Title: Saccharomyces cerevisiae RTC4 – Restriction of telomere capping protein 4 [P53850]

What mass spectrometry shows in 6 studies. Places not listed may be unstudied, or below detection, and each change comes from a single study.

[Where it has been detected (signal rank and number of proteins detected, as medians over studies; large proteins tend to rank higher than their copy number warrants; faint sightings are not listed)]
- cultured cells | rank 2500 of 4000 (2 studies, 2000 to 2900)

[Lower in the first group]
- 2 h glycerol at 37°C vs glucose, wild type [Saccharomyces cerevisiae BY4741 cells]: 2x (n=4)

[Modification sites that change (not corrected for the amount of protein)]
- S23 phosphorylation (P53850): 8 days of starvation vs exponential growth, both untreated [Saccharomyces cerevisiae cells grown in SD medium]: 17x higher (n=3)
- S53 phosphorylation (P53850): rapamycin for 1 h vs untreated, in npr1 deletion cells [Saccharomyces cerevisiae cells grown in synthetic dextrose complete medium]: 1.6x lower (n=3)
- S53 phosphorylation (P53850): heat shock vs exponential growth, both untreated [Saccharomyces cerevisiae cells grown in SD medium]: 5.7x higher (n=3)
- S53 phosphorylation (P53850): starvation vs exponential growth [Saccharomyces cerevisiae BY4741 cells]: quantified only in Exponential (n=2)
- S63 phosphorylation (P53850): nitrogen starvation vs exponential growth, wild type [Saccharomyces cerevisiae wild-type cells grown in synthetic dextrose complete medium]: 1.9x lower (n=6)